## Tc00.1047053511025.110 Dihydrolipoyl dehydrogenase in Trypanosoma cruzi

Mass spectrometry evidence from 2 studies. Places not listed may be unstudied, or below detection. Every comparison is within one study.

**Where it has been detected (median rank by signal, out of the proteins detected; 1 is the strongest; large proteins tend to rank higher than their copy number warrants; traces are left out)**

- epimastigotes | rank 150 of 7500 (1 study)
- trypomastigotes | rank 190 of 3400 (1 study)
- amastigotes | rank 240 of 4700 (1 study)
- cultured cells | rank 840 of 1900 (1 study)
- cultured cells | rank 1100 of 1900 (1 study)